## Trypanosoma cruzi TCDM_06816 (Nucleoporin) [V5DBS9]

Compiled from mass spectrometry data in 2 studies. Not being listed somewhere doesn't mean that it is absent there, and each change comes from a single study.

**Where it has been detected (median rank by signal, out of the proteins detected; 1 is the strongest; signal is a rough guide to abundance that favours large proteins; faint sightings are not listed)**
cultured cells (Trypanosoma cruzi with Rattus norvegicus)	rank 780 of 3100 (1 study)
cultured cells	rank 1500 of 3400 (2 studies)

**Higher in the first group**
Trypanosoma cruzi Sylvio X10 metacyclic trypomastigotes purified from culture vs Trypanosoma cruzi Sylvio X10 epimastigotes from axenic culture; metacyclic trypomastigotes vs epimastigotes: 2.3× (n=4)
Trypanosoma cruzi Sylvio X10 amastigotes purified from infected H9-C2 cardiomyocyte cultures vs Trypanosoma cruzi Sylvio X10 epimastigotes from axenic culture; amastigotes vs epimastigotes: 2.6× (n=4)
Trypanosoma cruzi Sylvio X10 cell culture-derived trypomastigotes from infected H9-C2 cardiomyocyte cultures vs Trypanosoma cruzi Sylvio X10 epimastigotes from axenic culture; cell-derived trypomastigotes vs epimastigotes: 1.5× (n=4)